== Toxoplasma gondii TGGT1_279390 (putative proliferation-associated protein 2G4) ==

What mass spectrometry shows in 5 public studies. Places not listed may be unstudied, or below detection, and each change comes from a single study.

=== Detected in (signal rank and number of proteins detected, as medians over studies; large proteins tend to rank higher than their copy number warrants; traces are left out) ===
tachyzoites [rank 150 of 4400 (3 studies, 80 to 170)]
cultured cells [rank 170 of 2600 (1 study)]

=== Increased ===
Toxoplasma gondii infection vs uninfected, in cultured human cells: quantified only in infected (n=6)